htpG (Chaperone protein HtpG), Akkermansia muciniphila

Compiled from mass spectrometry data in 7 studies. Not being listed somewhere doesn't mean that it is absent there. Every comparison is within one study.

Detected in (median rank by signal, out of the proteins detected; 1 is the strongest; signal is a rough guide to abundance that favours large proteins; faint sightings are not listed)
cultured cells [#130 of 1300 (5 studies, 33 to 310)]
feces (Mus musculus with Bacteroides caecimuris with Akkermansia muciniphila) [#1200 of 3900 (1 study)]

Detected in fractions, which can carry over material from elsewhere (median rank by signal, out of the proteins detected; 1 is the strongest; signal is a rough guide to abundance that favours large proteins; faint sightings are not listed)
cultured cells, extracellular vesicles [#31 of 1200 (1 study)]
cultured cells, EV-free supernatant [#72 of 1000 (1 study)]

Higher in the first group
feces of gnotobiotic mice colonized with Bacteroides caecimuris; added Akkermansia muciniphila vs Bacteroides caecimuris alone, in control mice: quantified only in wild type, +Akkermansia (n=6)
feces of gnotobiotic mice colonized with Bacteroides caecimuris; added Akkermansia muciniphila vs Bacteroides caecimuris alone, in Hsp60-deleted mice: quantified only in Hsp60 deletion, +Akkermansia (n=6)